**Ero1lb Endoplasmic reticulum oxidoreductase 1 beta, Rattus norvegicus [D3ZNZ5]**

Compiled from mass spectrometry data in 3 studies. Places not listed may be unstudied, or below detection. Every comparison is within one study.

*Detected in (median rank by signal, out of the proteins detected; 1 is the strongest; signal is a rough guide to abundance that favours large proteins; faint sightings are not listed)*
• R28 cells; #2500 of 4200 (1 study)
• neurointermediate lobe of pituitary; #3400 of 7800 (1 study)

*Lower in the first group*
• rat INS-1E insulinoma cells | thapsigargin 200 nM (16 h) vs untreated | 2.4× (n=2)
• rat INS-1E insulinoma cells | thapsigargin 200 nM (24 h) vs untreated | 2.4× (n=2)